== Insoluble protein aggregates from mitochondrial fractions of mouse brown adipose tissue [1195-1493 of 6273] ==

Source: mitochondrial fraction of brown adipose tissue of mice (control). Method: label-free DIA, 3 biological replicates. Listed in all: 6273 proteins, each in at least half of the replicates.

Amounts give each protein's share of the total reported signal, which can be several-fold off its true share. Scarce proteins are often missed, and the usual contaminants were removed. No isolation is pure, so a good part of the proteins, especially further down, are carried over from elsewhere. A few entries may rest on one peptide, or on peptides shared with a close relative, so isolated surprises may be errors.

gene	name	share (ppm)	usual_location
Eps15	Epidermal growth factor receptor substrate 15	87	cytoplasm and cell membrane
Nsf	Vesicle-fusing ATPase	87	cytoplasm
Septin11	Septin-11	86	cytoplasm and cytoskeleton
Snx6	Sorting nexin-6	86	early endosome membrane and cytoplasmic vesicle
Ndufa3	NADH dehydrogenase [ubiquinone] 1 alpha subcomplex subunit 3	86	mitochondrion
Sdcbp	Syntenin-1	86	cell junction and focal adhesion
Htatip2	Protein HTATIP2	86	cytoplasm
Acss2	Propionate--CoA ligase	86	
Arl6ip5	PRA1 family protein 3	86	endoplasmic reticulum and cell membrane
Acat2	Acetyl-CoA acetyltransferase, cytosolic	86	cytoplasm and cytosol
Srp68	Signal recognition particle subunit SRP68	86	cytoplasm and nucleus
Maip1	m-AAA protease-interacting protein 1, mitochondrial	86	mitochondrion
Fxr1	RNA-binding protein FXR1	86	cytoplasm and cytoplasmic ribonucleoprotein granule
Nrp1	Neuropilin-1	86	mitochondrion and cell membrane
Rpl13a	Large ribosomal subunit protein uL13	85	cytoplasm
Coro1c	Coronin-1C	85	cell membrane and cell projection
Grsf1	G-rich sequence factor 1	85	mitochondrion
Itprid2	Protein ITPRID2	85	cytoplasm
Hmox2	Heme oxygenase 2	85	microsome membrane and endoplasmic reticulum
Sfxn3	Sideroflexin-3	85	mitochondrion
Rasip1	Ras-interacting protein 1	85	cytoplasm and perinuclear region
Hsph1	Heat shock protein 105 kDa	85	cytoplasm and nucleus
Purb	Transcriptional regulator protein Pur-beta	84	nucleus
Gnai3	Guanine nucleotide-binding protein G(i) subunit alpha-3	84	cytoplasm and cell membrane
Anxa3	Annexin A3	84	
Abhd6	Monoacylglycerol lipase ABHD6	84	late endosome membrane and lysosome
Gak	Cyclin-G-associated kinase	84	cytoplasm and perinuclear region
Dars2	Aspartate--tRNA ligase, mitochondrial	84	mitochondrion
Rps20	Small ribosomal subunit protein uS10	84	cytoplasm
Cd163	Scavenger receptor cysteine-rich type 1 protein M130	84	secreted and cell membrane
Seh1l	Nucleoporin SEH1	84	chromosome and centromere
Plin2	Perilipin-2	84	membrane and lipid droplet
Gda	Guanine deaminase	84	
Jak1	Tyrosine-protein kinase	83	
Bcl2l1	Bcl-2-like protein 1	83	mitochondrion and nucleus
Anxa11	Annexin A11	83	cytoplasm and melanosome
Timm17a	Mitochondrial import inner membrane translocase subunit Tim17-A	83	mitochondrion
Dhx30	ATP-dependent RNA helicase DHX30	83	cytoplasm and mitochondrion
Tomm6	Mitochondrial import receptor subunit TOM6 homolog	83	mitochondrion
Coq7	NADPH-dependent 3-demethoxyubiquinone 3-hydroxylase, mitochondrial	83	mitochondrion
Faf2	FAS-associated factor 2	83	cytoplasm and lipid droplet
Cmtm6	CKLF-like MARVEL transmembrane domain-containing protein 6	83	cell membrane and early endosome membrane
Sar1a	GTP-binding protein SAR1a	82	
Ugt1a7	UDP-glucuronosyltransferase 1A7	82	endoplasmic reticulum
Tmem94	Transmembrane protein 94	82	endoplasmic reticulum
Vkorc1	Vitamin K epoxide reductase complex subunit 1	82	endoplasmic reticulum
Ndrg2	Protein NDRG2	82	cytoplasm and perinuclear region
Csad	Cysteine sulfinic acid decarboxylase	82	
Kars1	Lysine--tRNA ligase	82	cytoplasm and cytosol
Camk2d	Calcium/calmodulin-dependent protein kinase type II subunit delta	82	cell membrane and sarcolemma
Srsf3	Serine/arginine-rich splicing factor 3	82	nucleus and cytoplasm
Itsn1	Intersectin-1	82	endomembrane system and synapse
Hspa12a	Heat shock 70 kDa protein 12A	82	cytoplasm and nucleus
Tmlhe	Trimethyllysine dioxygenase, mitochondrial	82	mitochondrion
Kpnb1	Importin subunit beta-1	81	cytoplasm and nucleus
Atp9a	Phospholipid-transporting ATPase	81	
Crls1	Cardiolipin synthase (CMP-forming)	81	mitochondrion
Armc10	Armadillo repeat-containing protein 10	81	endoplasmic reticulum and mitochondrion
Acp2	Lysosomal acid phosphatase	81	lysosome
Mrps17	Small ribosomal subunit protein uS17m	81	mitochondrion
Eif3b	Eukaryotic translation initiation factor 3 subunit B	81	cytoplasm and stress granule
Adhfe1	Hydroxyacid-oxoacid transhydrogenase, mitochondrial	80	mitochondrion
Nampt	Nicotinamide phosphoribosyltransferase	80	nucleus and cytoplasm
Apex1	DNA repair nuclease/redox regulator APEX1	80	nucleus and nucleolus
Tomm40l	Mitochondrial import receptor subunit TOM40B	80	mitochondrion
Mrpl30	Large ribosomal subunit protein uL30m	80	mitochondrion
Mrps11	Small ribosomal subunit protein uS11m	80	mitochondrion
FAM120A	Constitutive coactivator of PPAR-gamma-like protein 1	80	cytoplasm and cell membrane
Cbr4	3-oxoacyl-[acyl-carrier-protein] reductase	80	mitochondrion
Aco1	Cytoplasmic aconitate hydratase	80	cytoplasm and cytosol
Lyn	Tyrosine-protein kinase Lyn	80	cell membrane and nucleus
Hsp90aa1	Heat shock protein HSP 90-alpha	79	nucleus and cytoplasm
Clu	Clusterin	79	secreted and nucleus
Slc30a9	Proton-coupled zinc antiporter SLC30A9, mitochondrial	79	mitochondrion and nucleus
Col14a1	Collagen alpha-1(XIV) chain	79	
Bag2	BAG family molecular chaperone regulator 2	79	
Inpp5d	Phosphatidylinositol 3,4,5-trisphosphate 5-phosphatase 1	79	cytoplasm and cell membrane
Slc25a16	Solute carrier family 25 member 16	79	mitochondrion
Rtn4	Reticulon-4	79	endoplasmic reticulum and cell membrane
Prkcb	Protein kinase C beta type	78	cytoplasm and nucleus
Fkbp2	Peptidyl-prolyl cis-trans isomerase FKBP2	78	endoplasmic reticulum
Edc4	Enhancer of mRNA-decapping protein 4	78	
Dhx58	ATP-dependent RNA helicase DHX58	78	cytoplasm
Cd1d1	Antigen-presenting glycoprotein CD1d1	78	
Ppox	Protoporphyrinogen oxidase	78	mitochondrion
Ddx6	Probable ATP-dependent RNA helicase DDX6	78	cytoplasm and p-body
Myo18a	Unconventional myosin-XVIIIa	78	Golgi and cytoplasm
Tagln	Transgelin	78	cytoplasm
Mtatp8	ATP synthase F(0) complex subunit 8	78	mitochondrion
Hmgb1	High mobility group protein B1	78	nucleus and cytoplasm
Hnrnph2	Heterogeneous nuclear ribonucleoprotein H2	78	nucleus and nucleoplasm
Pygb	Glycogen phosphorylase, brain form	78	
Oplah	5-oxoprolinase	77	cytoplasm and cytosol
Nap1l4	Nucleosome assembly protein 1-like 4	77	nucleus and cytoplasm
Pdcd6	Programmed cell death protein 6	77	endoplasmic reticulum and cytoplasmic vesicle
Atp6v1e1	V-type proton ATPase subunit E 1	77	apical cell membrane and cytoplasmic vesicle
Rragc	Ras-related GTP-binding protein C	77	cytoplasm and nucleus
Lipt1	Lipoyl amidotransferase LIPT1, mitochondrial	77	mitochondrion
Rab8a	Ras-related protein Rab-8A	77	cell membrane and Golgi
Sco2	Protein SCO2 homolog, mitochondrial	77	mitochondrion
Lman1	Protein ERGIC-53	77	endoplasmic reticulum and Golgi
Hbs1l	HBS1-like protein	77	cytoplasm
Coq5	2-methoxy-6-polyprenyl-1,4-benzoquinol methylase, mitochondrial	77	mitochondrion
Cdh13	Cadherin-13	77	cell membrane and cytoplasm
Mrpl18	Large ribosomal subunit protein uL18m	76	mitochondrion
Stxbp3	Syntaxin-binding protein 3	76	cytoplasm and cytosol
Anapc2	Anaphase-promoting complex subunit 2	76	
Sgcd	Delta-sarcoglycan	76	cell membrane and sarcolemma
Trim72	Tripartite motif-containing protein 72	76	cell membrane and sarcolemma
Ptpmt1	Phosphatidylglycerophosphatase and protein-tyrosine phosphatase 1	75	mitochondrion
Bag6	Large proline-rich protein BAG6	75	cytoplasm and cytosol
Lactb	Serine beta-lactamase-like protein LACTB, mitochondrial	75	mitochondrion
Bzw1	eIF5-mimic protein 2	75	
Pitrm1	Presequence protease, mitochondrial	75	mitochondrion
Gk	Glycerol kinase	75	mitochondrion and nucleus
Dnpep	Aspartyl aminopeptidase	75	cytoplasm
Rab3gap2	Rab3 GTPase-activating protein non-catalytic subunit	75	cytoplasm and endoplasmic reticulum
Mapk3	Mitogen-activated protein kinase 3	75	cytoplasm and nucleus
Ckap5	Cytoskeleton-associated protein 5	75	
Mrpl34	Large ribosomal subunit protein bL34m	75	mitochondrion
Eif3d	Eukaryotic translation initiation factor 3 subunit D	75	cytoplasm
Gpi	Glucose-6-phosphate isomerase	75	cytoplasm and secreted
Asah1	Acid ceramidase	75	lysosome and secreted
Arf6	ADP-ribosylation factor 6	75	cytoplasm and cytosol
Mrps36	28S ribosomal protein S36, mitochondrial	74	
Colgalt1	Procollagen galactosyltransferase 1	74	endoplasmic reticulum
Tpm1	Tropomyosin alpha-1 chain	74	cytoplasm and cytoskeleton
Rps15	Small ribosomal subunit protein uS19	74	cytoplasm
Otud4	OTU domain-containing protein 4	74	cytoplasm and nucleus
Sparc	SPARC	74	secreted and extracellular space
Rhog	Rho-related GTP-binding protein RhoG	74	cell membrane
Efr3a	Protein EFR3 homolog A	74	cell membrane and cytoplasm
Mia2	Melanoma inhibitory activity protein 2	74	
Atp13a1	Endoplasmic reticulum transmembrane helix translocase	74	endoplasmic reticulum
Tmem160	Transmembrane protein 160	74	mitochondrion
Ptcd1	Pentatricopeptide repeat-containing protein 1, mitochondrial	74	mitochondrion
Gng12	Guanine nucleotide-binding protein G(I)/G(S)/G(O) subunit gamma-12	73	cell membrane
Sccpdh	Saccharopine dehydrogenase-like oxidoreductase	73	
Tmem258	Dolichyl-diphosphooligosaccharide--protein glycosyltransferase subunit TMEM258	73	membrane and endoplasmic reticulum
Actr1a	Alpha-centractin	73	cytoplasm and cytoskeleton
Clta	Clathrin light chain	73	
Plcb4	1-phosphatidylinositol 4,5-bisphosphate phosphodiesterase	73	
Pcyt1a	Choline-phosphate cytidylyltransferase A	73	cytoplasm and cytosol
Uba1	Ubiquitin-like modifier-activating enzyme 1	72	cytoplasm and mitochondrion
Skp1	S-phase kinase-associated protein 1	72	
Hnrnpf	Heterogeneous nuclear ribonucleoprotein F	72	nucleus and nucleoplasm
Prkacb	cAMP-dependent protein kinase catalytic subunit beta	72	cytoplasm and cell membrane
Ssr3	Translocon-associated protein subunit gamma	72	endoplasmic reticulum
Fyco1	FYVE and coiled-coil domain-containing protein 1	72	cytoplasmic vesicle and autophagosome
Ldlr	Low-density lipoprotein receptor	72	cell membrane and membrane
Ccdc127	Coiled-coil domain-containing protein 127	72	
Srsf2	Serine/arginine-rich splicing factor 2	72	nucleus and nucleoplasm
Csde1	Cold shock domain-containing protein E1	72	cytoplasm and stress granule
Mmaa	Methylmalonic aciduria type A homolog, mitochondrial	72	mitochondrion and cytoplasm
Cavin3	Caveolae-associated protein 3	72	cytoplasm and cytosol
Ermp1	Endoplasmic reticulum metallopeptidase 1	72	endoplasmic reticulum
Sos1	Son of sevenless homolog 1	71	
Myo9b	Unconventional myosin-IXb	71	cytoplasm and cell cortex
Itga7	Integrin alpha-7	71	
Pabpc4	Polyadenylate-binding protein	71	
Fundc2	FUN14 domain-containing protein 2	71	mitochondrion and nucleus
Ap3d1	AP-3 complex subunit delta-1	71	cytoplasm and Golgi
Tsc22d4	TSC22 domain family protein 4	71	
Rars2	Probable arginine--tRNA ligase, mitochondrial	71	mitochondrion
Chchd4	Mitochondrial intermembrane space import and assembly protein 40	71	mitochondrion
Abhd11	sn-1-specific diacylglycerol lipase ABHD11	71	mitochondrion
Yes1	Tyrosine-protein kinase Yes	71	cell membrane and cytoplasm
Pfkp	ATP-dependent 6-phosphofructokinase, platelet type	71	cytoplasm
Ckb	Creatine kinase B-type	71	cytoplasm and cytosol
Pm20d1	N-fatty-acyl-amino acid synthase/hydrolase PM20D1	70	secreted
Nid1	Nidogen-1	70	secreted and extracellular space
Stip1	Stress-induced-phosphoprotein 1	70	cytoplasm and nucleus
Tmx1	Thioredoxin-related transmembrane protein 1	70	endoplasmic reticulum and mitochondrion
Ssr1	Translocon-associated protein subunit alpha	70	endoplasmic reticulum
Rab8b	Ras-related protein Rab-8B	70	cell membrane and cytoplasmic vesicle
Abcd1	ATP-binding cassette sub-family D member 1	69	peroxisome and mitochondrion
Nap1l1	Nucleosome assembly protein 1-like 1	69	nucleus and cytoplasm
Fastk	Fas-activated serine/threonine kinase	69	mitochondrion
Cnst	Consortin	69	cell membrane and Golgi
Pak3	Serine/threonine-protein kinase PAK 3	69	cytoplasm
G3bp2	Ras GTPase-activating protein-binding protein 2	69	cytoplasm and stress granule
Myl3	Myosin light chain 3	69	
Col1a1	Collagen alpha-1(I) chain	69	secreted and extracellular space
Tm9sf4	Transmembrane 9 superfamily member 4	68	membrane and Golgi
Creld1	Protein disulfide isomerase Creld1	68	membrane
Cct5	T-complex protein 1 subunit epsilon	68	cytoplasm and cytoskeleton
Clpp	ATP-dependent Clp protease proteolytic subunit, mitochondrial	68	mitochondrion
Tcp1	T-complex protein 1 subunit alpha	68	cytoplasm and cytosol
Samhd1	Deoxynucleoside triphosphate triphosphohydrolase SAMHD1	68	nucleus and chromosome
Plac8	Placenta-specific gene 8 protein	68	
Selenof	Selenoprotein F	67	endoplasmic reticulum
Txnip	Thioredoxin-interacting protein	67	cytoplasm
Nucb1	Nucleobindin-1	67	Golgi and cytoplasm
Rps21	Small ribosomal subunit protein eS21	67	cytoplasm and cytosol
Psmc2	26S proteasome regulatory subunit 7	67	cytoplasm
Nudt21	Cleavage and polyadenylation specificity factor subunit 5	67	nucleus and cytoplasm
Pura	Transcriptional activator protein Pur-alpha	67	nucleus
Flad1	FAD synthase	67	cytoplasm
Luc7l2	Putative RNA-binding protein Luc7-like 2	67	nucleus and nucleoplasm
Srp19	Signal recognition particle 19 kDa protein	67	
Sco1	Protein SCO1 homolog, mitochondrial	67	mitochondrion
Tmx3	Protein disulfide-isomerase TMX3	67	endoplasmic reticulum
Cbx3	Chromobox protein homolog 3	67	nucleus
Snx5	Sorting nexin-5	67	endosome and early endosome
Galc	Galactocerebrosidase	66	lysosome
Slc27a4	Long-chain fatty acid transport protein 4	66	endoplasmic reticulum
Eif3m	Eukaryotic translation initiation factor 3 subunit M	66	cytoplasm
Map4k4	Map4k4 protein	66	
Wasf2	Actin-binding protein WASF2	66	cytoplasm and cytoskeleton
Ndrg3	Protein NDRG3	66	
Tsg101	Tumor susceptibility gene 101 protein	66	cytoplasm and early endosome membrane
Nup88	Nuclear pore complex protein Nup88	66	nucleus and nuclear pore complex
Hmgcl	Hydroxymethylglutaryl-CoA lyase, mitochondrial	66	mitochondrion and peroxisome
Lss	Lanosterol synthase	66	endoplasmic reticulum
Wdr1	WD repeat-containing protein 1	66	cytoplasm and cytoskeleton
Pam16	Mitochondrial import inner membrane translocase subunit TIM16	66	mitochondrion
Entpd2	Ectonucleoside triphosphate diphosphohydrolase 2	66	cell membrane
Abhd16a	Phosphatidylserine lipase ABHD16A	66	membrane
Ptpra	Receptor-type tyrosine-protein phosphatase alpha	66	
Cpa3	Mast cell carboxypeptidase A	66	cytoplasmic vesicle and secretory vesicle
Gpx3	Glutathione peroxidase 3	66	secreted
Tfam	Transcription factor A, mitochondrial	66	mitochondrion and nucleus
Ghitm	Growth hormone-inducible transmembrane protein	66	mitochondrion
Bnip3	BCL2/adenovirus E1B 19 kDa protein-interacting protein 3	65	mitochondrion
Serbp1	SERPINE1 mRNA-binding protein 1	65	cytoplasm and nucleus
Gstm1	Glutathione S-transferase Mu 1	65	cytoplasm
Fars2	Phenylalanine--tRNA ligase, mitochondrial	65	mitochondrion
Septin10	Septin-10	65	cytoplasm and cytoskeleton
Fbxl20	F-box/LRR-repeat protein 20	65	cytoplasm
Xpnpep3	Xaa-Pro aminopeptidase 3	65	mitochondrion and cytoplasm
Emc8	ER membrane protein complex subunit 8	65	endoplasmic reticulum
Apbb1ip	Amyloid beta A4 precursor protein-binding family B member 1-interacting protein	65	cell membrane and cell projection
Ppt1	Palmitoyl-protein thioesterase 1	65	lysosome and secreted
Rars1	Arginine--tRNA ligase, cytoplasmic	65	cytoplasm and cytosol
Add2	Beta-adducin	65	cytoplasm and cytoskeleton
Cttn	Src substrate cortactin	65	cytoplasm and cytoskeleton
Ebp	3-beta-hydroxysteroid-Delta(8),Delta(7)-isomerase	65	endoplasmic reticulum and nucleus
Eif2s1	Eukaryotic translation initiation factor 2 subunit 1	65	cytoplasm and stress granule
Eprs1	Bifunctional glutamate/proline--tRNA ligase	65	cytoplasm and cytosol
Ralgapa2	Ral GTPase-activating protein subunit alpha-2	65	cytoplasm
Pfkm	ATP-dependent 6-phosphofructokinase, muscle type	65	cytoplasm and cell projection
Niban1	Protein Niban 1	65	cytoplasm and membrane
Srp9	Signal recognition particle 9 kDa protein	65	cytoplasm
Gpat4	Glycerol-3-phosphate acyltransferase 4	64	endoplasmic reticulum
Oxa1l	Mitochondrial inner membrane protein OXA1L	64	mitochondrion
Esyt2	Extended synaptotagmin-2	64	cell membrane and endoplasmic reticulum
Hars2	Histidine--tRNA ligase, mitochondrial	64	mitochondrion
Mrps24	Small ribosomal subunit protein uS3m	64	mitochondrion
Erap1	Endoplasmic reticulum aminopeptidase 1	64	endoplasmic reticulum
Ccny	Cyclin-Y	64	cell membrane
Dnajc13	DnaJ heat shock protein family (Hsp40) member C13	64	
Lama4	Laminin subunit alpha-4	64	secreted and extracellular space
Glrx3	Glutaredoxin-3	64	cytoplasm and cytosol
H2-T23	H-2 class I histocompatibility antigen, D-37 alpha chain	64	membrane
Mob1b	MOB kinase activator 1B	64	cytoplasm and nucleus
Ighg2c	Immunoglobulin heavy constant gamma 2C	64	
Cluh	Clustered mitochondria protein homolog	64	
G3bp1	Ras GTPase-activating protein-binding protein 1	63	cytoplasm and cytosol
Lin7b	Protein lin-7 homolog B	63	cell membrane and basolateral cell membrane
Pebp1	Phosphatidylethanolamine-binding protein 1	63	cytoplasm
Clpb	Mitochondrial disaggregase	63	mitochondrion
Tsfm	Elongation factor Ts, mitochondrial	63	mitochondrion
Sort1	Sortilin	63	Golgi and endosome membrane
Dnajb6	DnaJ homolog subfamily B member 6	63	cytoplasm and perinuclear region
Dctn4	Dynactin subunit 4	63	cytoplasm and cytoskeleton
Coro1b	Coronin-1B	63	cytoplasm and cytoskeleton
Cbr1	Carbonyl reductase [NADPH] 1	63	cytoplasm
Hpcal1	Hippocalcin-like protein 1	63	membrane
Ckap4	Cytoskeleton-associated protein 4	63	endoplasmic reticulum and cell membrane
Ano10	Anoctamin-10	63	cell membrane
Fxr2	Fragile X mental retardation syndrome-related protein 2	63	
Cd200	OX-2 membrane glycoprotein	63	cell membrane
Cct2	T-complex protein 1 subunit beta	63	cytoplasm
Fcgrt	IgG receptor FcRn large subunit p51	63	cell membrane and endosome membrane
Smim12	Small integral membrane protein 12	62	membrane
Ahnak2	AHNAK nucleoprotein 2	62	
Ubap2l	Ubiquitin-associated protein 2-like	62	nucleus and chromosome
Steap3	Metalloreductase STEAP3	62	endosome membrane
Oard1	ADP-ribose glycohydrolase OARD1	62	nucleus and nucleoplasm
Nmt1	Glycylpeptide N-tetradecanoyltransferase 1	62	cytoplasm and cytosol
Alpl	Alkaline phosphatase, tissue-nonspecific isozyme	62	cell membrane and extracellular vesicle membrane
Calu	Calumenin	62	endoplasmic reticulum and Golgi
Ppa1	Inorganic pyrophosphatase	62	cytoplasm
Eral1	GTPase Era, mitochondrial	62	mitochondrion
Tollip	Toll-interacting protein	62	cytoplasm and endosome
Tfrc	Transferrin receptor protein 1	61	cell membrane and melanosome
Dlg1	Disks large homolog 1	61	cell membrane and basolateral cell membrane
Tubb4a	Tubulin beta-4A chain	61	cytoplasm and cytoskeleton
Cr1l	Complement component receptor 1-like protein	61	membrane
Slc25a31	ADP/ATP translocase 4	61	mitochondrion and membrane
Iah1	Isoamyl acetate-hydrolyzing esterase 1 homolog	61	
Ap1m1	AP-1 complex subunit mu-1	61	Golgi and cytoplasmic vesicle
Srsf1	Serine/arginine-rich splicing factor 1	61	cytoplasm and nucleus
Vps41	Vacuolar protein sorting-associated protein 41 homolog	61	endosome membrane and late endosome membrane
Serpina1d	Alpha-1-antitrypsin 1-4	61	secreted
Mrpl3	Large ribosomal subunit protein uL3m	61	mitochondrion
Tor1aip1	Torsin-1A-interacting protein 1	61	nucleus
Adss1	Adenylosuccinate synthetase isozyme 1	61	cytoplasm and membrane
Pmpca	Mitochondrial-processing peptidase subunit alpha	60	mitochondrion